Homo sapiens Sphingosine 1-phosphate receptor 5 (S1PR5)

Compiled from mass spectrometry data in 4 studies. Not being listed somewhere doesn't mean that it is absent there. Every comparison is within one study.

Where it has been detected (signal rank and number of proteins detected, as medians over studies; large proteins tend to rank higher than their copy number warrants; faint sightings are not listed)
- brainstem | #2500 of 4000 (1 study)
- hippocampus | #3200 of 5300 (1 study)

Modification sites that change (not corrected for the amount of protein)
- S340 phosphorylation (Q9H228): human HaCaT cells | 10% serum (10 min) vs untreated | 4.9× lower (n=4)
- S381 phosphorylation (Q9H228): human HaCaT cells | 10% serum (10 min) vs untreated | 120× lower (n=4)
- S381 phosphorylation (Q9H228): human HEK293 cells | 14H SGK inhibitor vs DMSO, both with IGF1 | 1.7× lower (n=3)
- S381 phosphorylation (Q9H228): human ML-1 cells | 10% serum (10 min) vs untreated | 2.5× lower (n=4)